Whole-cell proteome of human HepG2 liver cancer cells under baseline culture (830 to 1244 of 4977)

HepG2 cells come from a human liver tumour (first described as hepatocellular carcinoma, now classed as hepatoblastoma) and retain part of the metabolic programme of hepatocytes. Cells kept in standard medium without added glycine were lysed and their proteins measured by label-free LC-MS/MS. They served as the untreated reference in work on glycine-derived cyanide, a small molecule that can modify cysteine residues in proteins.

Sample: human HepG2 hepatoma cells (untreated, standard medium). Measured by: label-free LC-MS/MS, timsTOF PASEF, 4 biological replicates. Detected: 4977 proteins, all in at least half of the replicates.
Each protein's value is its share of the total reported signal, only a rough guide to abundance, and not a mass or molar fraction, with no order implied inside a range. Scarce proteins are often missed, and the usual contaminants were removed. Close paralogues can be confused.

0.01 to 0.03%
* ABAT 4-aminobutyrate aminotransferase, mitochondrial
* ABCE1 ATP-binding cassette sub-family E member 1
* ABCF1 ATP-binding cassette sub-family F member 1
* ACAA1 3-ketoacyl-CoA thiolase, peroxisomal
* ACADM Medium-chain specific acyl-CoA dehydrogenase, mitochondrial
* ACO1 Cytoplasmic aconitate hydratase
* ACOT1 Acyl-coenzyme A thioesterase 1
* ACOT7 Cytosolic acyl coenzyme A thioester hydrolase
* ACSS2 Acetyl-coenzyme A synthetase, cytoplasmic
* ACSS3 Acyl-CoA synthetase short-chain family member 3, mitochondrial
* ACTR1A Alpha-centractin
* ADD1 Alpha-adducin
* ADK Adenosine kinase
* ADSL Adenylosuccinate lyase
* ADSS2 Adenylosuccinate synthetase isozyme 2
* AGT Angiotensinogen
* AIMP2 Aminoacyl tRNA synthase complex-interacting multifunctional protein 2
* AK1 Adenylate kinase isoenzyme 1
* AKAP1 A-kinase anchor protein 1, mitochondrial
* AKR1B1 Aldo-keto reductase family 1 member B1
* AKR7A2 Aflatoxin B1 aldehyde reductase member 2
* ALDH16A1 Aldehyde dehydrogenase family 16 member A1
* ALDH3A2 Aldehyde dehydrogenase family 3 member A2
* ALDH5A1 Succinate-semialdehyde dehydrogenase, mitochondrial
* ANPEP Aminopeptidase N
* ANXA7 Annexin A7
* API5 Apoptosis inhibitor 5
* ARCN1 Coatomer subunit delta
* ARFGAP1 ADP-ribosylation factor GTPase-activating protein 1
* ARHGAP18 Rho GTPase-activating protein 18
* ARPC2 Actin-related protein 2/3 complex subunit 2
* ARPC3 Actin-related protein 2/3 complex subunit 3
* ARPC5 Actin-related protein 2/3 complex subunit 5
* ASAH1 Acid ceramidase
* ASF1A Histone chaperone ASF1A
* ASGR2 Asialoglycoprotein receptor 2
* ASPH Aspartyl/asparaginyl beta-hydroxylase
* ATP5F1C ATP synthase F(1) complex subunit gamma, mitochondrial
* ATP5ME ATP synthase F(0) complex subunit e, mitochondrial
* ATP5MF ATP synthase F(0) complex subunit f, mitochondrial
* ATP6V1B2 V-type proton ATPase subunit B, brain isoform
* BAG6 Large proline-rich protein BAG6
* BANF1 Barrier-to-autointegration factor
* BCAM Basal cell adhesion molecule
* BCR Breakpoint cluster region protein
* BLVRA Biliverdin reductase A
* BPNT1 3'(2'),5'-bisphosphate nucleotidase 1
* C3 Complement C3
* CAPN1 Calpain-1 catalytic subunit
* CAPNS1 Calpain small subunit 1
* CARHSP1 Calcium-regulated heat-stable protein 1
* CARS1 Cysteine--tRNA ligase, cytoplasmic
* CAST Calpastatin
* CCDC47 PAT complex subunit CCDC47
* CDC27 Cell division cycle protein 27 homolog
* CDK1 Cyclin-dependent kinase 1
* CENPV Centromere protein V
* CHCHD2 Coiled-coil-helix-coiled-coil-helix domain-containing protein 2
* CHMP4A Charged multivesicular body protein 4a
* CHMP5 Charged multivesicular body protein 5
* CIRBP Cold-inducible RNA-binding protein
* CNBP CCHC-type zinc finger nucleic acid binding protein
* COPS3 COP9 signalosome complex subunit 3
* COPS4 COP9 signalosome complex subunit 4
* CORO1B Coronin-1B
* COX4I1 Cytochrome c oxidase subunit 4 isoform 1, mitochondrial
* COX7A2 Cytochrome c oxidase subunit 7A2, mitochondrial
* CPD Carboxypeptidase D
* CPNE3 Copine-3
* CPSF7 Cleavage and polyadenylation specificity factor subunit 7
* CRK Adapter molecule crk
* CRKL Crk-like protein
* CSNK2A2 Casein kinase II subunit alpha'
* CTDSPL CTD small phosphatase-like protein
* CTNND1 Catenin delta-1
* CTSA Lysosomal protective protein
* CZIB CXXC motif containing zinc binding protein
* DAG1 Dystroglycan 1
* DBNL Drebrin-like protein
* DDX18 ATP-dependent RNA helicase DDX18
* DDX19A ATP-dependent RNA helicase DDX19A
* DDX42 ATP-dependent RNA helicase DDX42
* DFFA DNA fragmentation factor subunit alpha
* DHCR24 Delta(24)-sterol reductase
* DHFR Dihydrofolate reductase
* DNAJA2 DnaJ homolog subfamily A member 2
* DNAJC3 DnaJ homolog subfamily C member 3
* DNAJC8 DnaJ homolog subfamily C member 8
* DNPEP Aspartyl aminopeptidase
* DNPH1 5-hydroxymethyl-dUMP N-hydrolase
* DSP Desmoplakin
* DTYMK Thymidylate kinase
* DUSP3 Dual specificity protein phosphatase 3
* DYNC1H1 Cytoplasmic dynein 1 heavy chain 1
* ECI2 Enoyl-CoA delta isomerase 2
* EDF1 Endothelial differentiation-related factor 1
* EEA1 Early endosome antigen 1
* EEF1E1 Eukaryotic translation elongation factor 1 epsilon-1
* EFTUD2 116 kDa U5 small nuclear ribonucleoprotein component
* EIF2A Eukaryotic translation initiation factor 2A
* EIF2S1 Eukaryotic translation initiation factor 2 subunit 1
* EIF3G Eukaryotic translation initiation factor 3 subunit G
* EIF3K Eukaryotic translation initiation factor 3 subunit K
* EIF3L Eukaryotic translation initiation factor 3 subunit L
* EIF4A2 Eukaryotic initiation factor 4A-II
* EIF4E Eukaryotic translation initiation factor 4E
* ENOPH1 Enolase-phosphatase E1
* ENPP1 Ectonucleotide pyrophosphatase/phosphodiesterase family member 1
* EPPK1 Epiplakin
* EPS8L2 Epidermal growth factor receptor kinase substrate 8-like protein 2
* ERO1A ERO1-like protein alpha
* ETF1 Eukaryotic peptide chain release factor subunit 1
* EXOC4 Exocyst complex component 4
* EXOSC1 Exosome complex component CSL4
* EYA3 Protein phosphatase EYA3
* FAH Fumarylacetoacetase
* FAM162A Protein FAM162A
* FAM50A Protein FAM50A
* FARSA Phenylalanine--tRNA ligase alpha subunit
* FARSB Phenylalanine--tRNA ligase beta subunit
* FEN1 Flap endonuclease 1
* FIP1L1 Pre-mRNA 3'-end-processing factor FIP1
* FKBP10 Peptidyl-prolyl cis-trans isomerase FKBP10
* FKBP5 Peptidyl-prolyl cis-trans isomerase FKBP5
* FTCD Formimidoyltransferase-cyclodeaminase
* FTO Alpha-ketoglutarate-dependent dioxygenase FTO
* FUBP3 Far upstream element-binding protein 3
* GALK1 Galactokinase
* GALM Galactose mutarotase
* GCLC Glutamate--cysteine ligase catalytic subunit
* GCN1 Stalled ribosome sensor GCN1
* GFUS GDP-L-fucose synthase
* GLDC Glycine dehydrogenase (decarboxylating), mitochondrial
* GLUL Glutamine synthetase
* GNAI3 Guanine nucleotide-binding protein G(i) subunit alpha-3
* GNB1 Guanine nucleotide-binding protein G(I)/G(S)/G(T) subunit beta-1
* GOLGB1 Golgin subfamily B member 1
* GOLPH3 Golgi phosphoprotein 3
* GPATCH8 G patch domain-containing protein 8
* GPD1 Glycerol-3-phosphate dehydrogenase [NAD(+)], cytoplasmic
* GRB2 Growth factor receptor-bound protein 2
* GRSF1 G-rich sequence factor 1
* GRWD1 Glutamate-rich WD repeat-containing protein 1
* GSN Gelsolin
* GSTM3 Glutathione S-transferase Mu 3
* GTF2F1 General transcription factor IIF subunit 1
* GTPBP4 GTP-binding protein 4
* H1-10 Histone H1.10
* H1-2 Histone H1.2
* HACD3 Very-long-chain (3R)-3-hydroxyacyl-CoA dehydratase 3
* HAGH Hydroxyacylglutathione hydrolase, mitochondrial
* HAT1 Histone acetyltransferase type B catalytic subunit
* HEBP1 Heme-binding protein 1
* HEXIM1 Protein HEXIM1
* HGD Homogentisate 1,2-dioxygenase
* HIBADH 3-hydroxyisobutyrate dehydrogenase, mitochondrial
* HIGD1A HIG1 domain family member 1A, mitochondrial
* HNF4A Hepatocyte nuclear factor 4-alpha
* HNRNPH2 Heterogeneous nuclear ribonucleoprotein H2
* HNRNPUL1 Heterogeneous nuclear ribonucleoprotein U-like protein 1
* HYPK Huntingtin-interacting protein K
* IARS1 Isoleucine--tRNA ligase, cytoplasmic
* IARS2 Isoleucine--tRNA ligase, mitochondrial
* IGF2BP2 Insulin-like growth factor 2 mRNA-binding protein 2
* IGF2R Cation-independent mannose-6-phosphate receptor
* ILKAP Integrin-linked kinase-associated serine/threonine phosphatase 2C
* IPO9 Importin-9
* IQGAP1 Ras GTPase-activating-like protein IQGAP1
* ISOC1 Isochorismatase domain-containing protein 1
* ISOC2 Isochorismatase domain-containing protein 2
* KIF5B Kinesin-1 heavy chain
* KPNA3 Importin subunit alpha-4
* KTN1 Kinectin
* KYNU Kynureninase
* LAD1 Ladinin-1
* LARP1 La-related protein 1
* LBR Delta(14)-sterol reductase LBR
* LENG8 Leukocyte receptor cluster member 8
* LGALS3 Galectin-3
* LGALS3BP Galectin-3-binding protein
* LMO7 LIM domain only protein 7
* LRPAP1 Alpha-2-macroglobulin receptor-associated protein
* LRRC47 Leucine-rich repeat-containing protein 47
* LSM8 U6 snRNA-associated Sm-like protein LSm8
* LTA4H Leukotriene A-4 hydrolase
* LYAR Cell growth-regulating nucleolar protein
* LYPLA2 Acyl-protein thioesterase 2
* MAPK4 Mitogen-activated protein kinase 4
* MAT1A S-adenosylmethionine synthase isoform type-1
* MAT2A S-adenosylmethionine synthase isoform type-2
* MCM2 DNA replication licensing factor MCM2
* MCM5 DNA replication licensing factor MCM5
* MCM6 DNA replication licensing factor MCM6
* METAP2 Methionine aminopeptidase 2
* METTL9 Protein-L-histidine N-pros-methyltransferase
* MGME1 Mitochondrial genome maintenance exonuclease 1
* MGST1 Microsomal glutathione S-transferase 1
* MOGS Mannosyl-oligosaccharide glucosidase
* MRPL44 Large ribosomal subunit protein mL44
* MRPL50 Large ribosomal subunit protein mL50
* MRPS9 Small ribosomal subunit protein uS9m
* MT-CO2 Cytochrome c oxidase subunit 2
* MTHFD2 Bifunctional methylenetetrahydrofolate dehydrogenase/cyclohydrolase, mitochondrial
* MVD Diphosphomevalonate decarboxylase
* MYG1 MYG1 exonuclease
* MYL6 Myosin light polypeptide 6
* NAMPT Nicotinamide phosphoribosyltransferase
* NDUFA4 Cytochrome c oxidase subunit NDUFA4
* NDUFAF2 NADH dehydrogenase [ubiquinone] 1 alpha subcomplex assembly factor 2
* NDUFB10 NADH dehydrogenase [ubiquinone] 1 beta subcomplex subunit 10
* NDUFB9 NADH dehydrogenase [ubiquinone] 1 beta subcomplex subunit 9
* NDUFS3 NADH dehydrogenase [ubiquinone] iron-sulfur protein 3, mitochondrial
* NDUFV1 NADH dehydrogenase [ubiquinone] flavoprotein 1, mitochondrial
* NDUFV2 NADH dehydrogenase [ubiquinone] flavoprotein 2, mitochondrial
* NEU1 Sialidase-1
* NFU1 NFU1 iron-sulfur cluster scaffold homolog, mitochondrial
* NOP58 Nucleolar protein 58
* NPLOC4 Nuclear protein localization protein 4 homolog
* NSUN2 RNA cytosine C(5)-methyltransferase NSUN2
* NT5DC1 5'-nucleotidase domain-containing protein 1
* NUBP1 Cytosolic Fe-S cluster assembly factor NUBP1
* NUBP2 Cytosolic Fe-S cluster assembly factor NUBP2
* NUCB1 Nucleobindin-1
* NUCB2 Nucleobindin-2
* NUP62 Nuclear pore glycoprotein p62
* NXN Nucleoredoxin
* OAT Ornithine aminotransferase, mitochondrial
* OGFOD1 Prolyl 3-hydroxylase OGFOD1
* P4HA1 Prolyl 4-hydroxylase subunit alpha-1
* PABPC3 Polyadenylate-binding protein 3
* PAH Phenylalanine-4-hydroxylase
* PALLD Palladin
* PARP1 Poly [ADP-ribose] polymerase 1
* PBDC1 Protein PBDC1
* PC Pyruvate carboxylase, mitochondrial
* PCMT1 Protein-L-isoaspartate(D-aspartate) O-methyltransferase
* PCYOX1 Prenylcysteine oxidase 1
* PCYT2 Ethanolamine-phosphate cytidylyltransferase
* PDCD6IP Programmed cell death 6-interacting protein
* PDE4DIP Myomegalin
* PDHA1 Pyruvate dehydrogenase E1 component subunit alpha, somatic form, mitochondrial
* PECR Peroxisomal trans-2-enoyl-CoA reductase
* PEPD Xaa-Pro dipeptidase
* PES1 Pescadillo homolog
* PFAS Phosphoribosylformylglycinamidine synthase
* PFDN1 Prefoldin subunit 1
* PFDN6 Prefoldin subunit 6
* PFKL ATP-dependent 6-phosphofructokinase, liver type
* PFN2 Profilin-2
* PGRMC1 Membrane-associated progesterone receptor component 1
* PGRMC2 Membrane-associated progesterone receptor component 2
* PHB2 Prohibitin-2
* PIN1 Peptidyl-prolyl cis-trans isomerase NIMA-interacting 1
* PIR Pirin
* PITPNB Phosphatidylinositol transfer protein beta isoform
* PLCG1 1-phosphatidylinositol 4,5-bisphosphate phosphodiesterase gamma-1
* PLOD1 Procollagen-lysine,2-oxoglutarate 5-dioxygenase 1
* PMM2 Phosphomannomutase 2
* PNPO Pyridoxine-5'-phosphate oxidase
* POLE3 DNA polymerase epsilon subunit 3
* POLR2E DNA-directed RNA polymerases I, II, and III subunit RPABC1
* PPIG Peptidyl-prolyl cis-trans isomerase G
* PPIL1 Peptidyl-prolyl cis-trans isomerase-like 1
* PPME1 Protein phosphatase methylesterase 1
* PPP1R14B Protein phosphatase 1 regulatory subunit 14B
* PPP5C Serine/threonine-protein phosphatase 5
* PREB Guanine nucleotide-exchange factor SEC12
* PREP Prolyl endopeptidase
* PRKAR1A cAMP-dependent protein kinase type I-alpha regulatory subunit
* PRKAR2A cAMP-dependent protein kinase type II-alpha regulatory subunit
* PRKDC DNA-dependent protein kinase catalytic subunit
* PRKRA Interferon-inducible double-stranded RNA-dependent protein kinase activator A
* PRPF40A Pre-mRNA-processing factor 40 homolog A
* PRPSAP1 Phosphoribosyl pyrophosphate synthase-associated protein 1
* PSMB7 Proteasome subunit beta type-7
* PSMD12 26S proteasome non-ATPase regulatory subunit 12
* PSMD14 26S proteasome non-ATPase regulatory subunit 14
* PSMD3 26S proteasome non-ATPase regulatory subunit 3
* PTK7 Inactive tyrosine-protein kinase 7
* PTPA Serine/threonine-protein phosphatase 2A activator
* PTRH2 Peptidyl-tRNA hydrolase 2, mitochondrial
* PTRHD1 Putative peptidyl-tRNA hydrolase PTRHD1
* PUS7 Pseudouridylate synthase 7 homolog
* PWP1 Periodic tryptophan protein 1 homolog
* PYCR2 Pyrroline-5-carboxylate reductase 2
* PYGM Glycogen phosphorylase, muscle form
* QDPR Dihydropteridine reductase
* QKI KH domain-containing RNA-binding protein QKI
* RAB10 Ras-related protein Rab-10
* RAB18 Ras-related protein Rab-18
* RAB2A Ras-related protein Rab-2A
* RANBP3 Ran-binding protein 3
* RBBP9 Serine hydrolase RBBP9
* RBM10 RNA-binding protein 10
* RBM14 RNA-binding protein 14
* RBM4 RNA-binding protein 4
* RBMX RNA-binding motif protein, X chromosome
* RNPEP Aminopeptidase B
* RNPS1 RNA-binding protein with serine-rich domain 1
* RPA3 Replication protein A 14 kDa subunit
* RPE Ribulose-phosphate 3-epimerase
* RPL26L1 Ribosomal protein uL24-like
* RPL28 Large ribosomal subunit protein eL28
* RPL39 Large ribosomal subunit protein eL39
* RPRD1B Regulation of nuclear pre-mRNA domain-containing protein 1B
* RPS4Y1 Small ribosomal subunit protein eS4, Y isoform 1
* RRM2 Ribonucleoside-diphosphate reductase subunit M2
* RTRAF RNA transcription, translation and transport factor protein
* S100A11 Protein S100-A11
* SAFB Scaffold attachment factor B1
* SARS1 Serine--tRNA ligase, cytoplasmic
* SCD Stearoyl-CoA desaturase
* SDC1 Syndecan-1
* SDF2L1 Stromal cell-derived factor 2-like protein 1
* SDHB Succinate dehydrogenase [ubiquinone] iron-sulfur subunit, mitochondrial
* SEC22B Vesicle-trafficking protein SEC22b
* SEC24C Protein transport protein Sec24C
* SEPHS1 Selenide, water dikinase 1
* SEPTIN9 Septin-9
* SERPINB1 Leukocyte elastase inhibitor
* SERPINB6 Serpin B6
* SF3B4 Splicing factor 3B subunit 4
* SF3B5 Splicing factor 3B subunit 5
* SF3B6 Splicing factor 3B subunit 6
* SH3GL1 Endophilin-A2
* SIK3 Serine/threonine-protein kinase SIK3
* SLC25A10 Mitochondrial dicarboxylate carrier
* SLC25A13 Electrogenic aspartate/glutamate antiporter SLC25A13, mitochondrial
* SLC38A2 Sodium-coupled neutral amino acid symporter 2
* SLC39A14 Metal cation symporter ZIP14
* SMAP Small acidic protein
* SMC1A Structural maintenance of chromosomes protein 1A
* SMC3 Structural maintenance of chromosomes protein 3
* SMS Spermine synthase
* SNRPA1 U2 small nuclear ribonucleoprotein A'
* SNRPB2 U2 small nuclear ribonucleoprotein B''
* SNRPGP15 Putative small nuclear ribonucleoprotein G-like protein 15
* SNTB1 Beta-1-syntrophin
* SNX1 Sorting nexin-1
* SNX3 Sorting nexin-3
* SNX6 Sorting nexin-6
* SON Protein SON
* SPATS2L SPATS2-like protein
* SPEG Striated muscle preferentially expressed protein kinase
* SQSTM1 Sequestosome-1
* SRC Proto-oncogene tyrosine-protein kinase Src
* SRM Spermidine synthase
* SRP19 Signal recognition particle 19 kDa protein
* SRP54 Signal recognition particle subunit SRP54
* SRP68 Signal recognition particle subunit SRP68
* SRPRB Signal recognition particle receptor subunit beta
* SRRM2 Serine/arginine repetitive matrix protein 2
* SRRT Serrate RNA effector molecule homolog
* SRSF10 Serine/arginine-rich splicing factor 10
* SRSF11 Serine/arginine-rich splicing factor 11
* SRSF9 Serine/arginine-rich splicing factor 9
* SSR1 Translocon-associated protein subunit alpha
* STARD10 START domain-containing protein 10
* STAU1 Double-stranded RNA-binding protein Staufen homolog 1
* STT3A Dolichyl-diphosphooligosaccharide--protein glycosyltransferase subunit STT3A
* SULT1A1 Sulfotransferase 1A1
* SUPT6H Transcription elongation factor SPT6
* SURF4 Surfeit locus protein 4
* TACO1 Translational activator of cytochrome c oxidase 1
* TAGLN Transgelin
* TAGLN2 Transgelin-2
* TCEA1 Transcription elongation factor A protein 1
* TFG Protein TFG
* THOP1 Thimet oligopeptidase
* TIMM13 Mitochondrial import inner membrane translocase subunit Tim13
* TM9SF4 Transmembrane 9 superfamily member 4
* TMED7 Transmembrane emp24 domain-containing protein 7
* TMEM263 Transmembrane protein 263
* TMF1 TATA element modulatory factor
* TMOD3 Tropomodulin-3
* TMX1 Thioredoxin-related transmembrane protein 1
* TNPO1 Transportin-1
* TOMM6 Mitochondrial import receptor subunit TOM6 homolog
* TOMM70 Mitochondrial import receptor subunit TOM70
* TP53I3 Quinone oxidoreductase PIG3
* TRA2A Transformer-2 protein homolog alpha
* TRIP13 Pachytene checkpoint protein 2 homolog
* TSNAX Translin-associated protein X
* TTC1 Tetratricopeptide repeat protein 1
* TTLL12 Tubulin--tyrosine ligase-like protein 12
* TWF1 Twinfilin-1
* TWF2 Twinfilin-2
* TXN2 Thioredoxin, mitochondrial
* U2SURP U2 snRNP-associated SURP motif-containing protein
* UBA5 Ubiquitin-like modifier-activating enzyme 5
* UBA6 Ubiquitin-like modifier-activating enzyme 6
* UBAP2L Ubiquitin-associated protein 2-like
* UBE2D3 Ubiquitin-conjugating enzyme E2 D3
* UBE2I SUMO-conjugating enzyme UBC9
* UBE2V1 Ubiquitin-conjugating enzyme E2 variant 1
* UBFD1 Ubiquitin domain-containing protein UBFD1
* UBXN1 UBX domain-containing protein 1
* UCHL3 Ubiquitin carboxyl-terminal hydrolase isozyme L3
* UFM1 Ubiquitin-fold modifier 1
* UMPS Uridine 5'-monophosphate synthase
* USO1 General vesicular transport factor p115
* USP10 Ubiquitin carboxyl-terminal hydrolase 10
* VAPB Vesicle-associated membrane protein-associated protein B/C
* VASP Vasodilator-stimulated phosphoprotein
* VAV2 Guanine nucleotide exchange factor VAV2
* VPS29 Vacuolar protein sorting-associated protein 29
* VPS35 Vacuolar protein sorting-associated protein 35
* VPS45 Vacuolar protein sorting-associated protein 45
* VSNL1 Visinin-like protein 1
* WDR77 Methylosome protein WDR77
* XYLB Xylulose kinase
* YBX1 Y-box-binding protein 1
* YWHAH 14-3-3 protein eta
* ZC3H15 Zinc finger CCCH domain-containing protein 15
* ZFR Zinc finger RNA-binding protein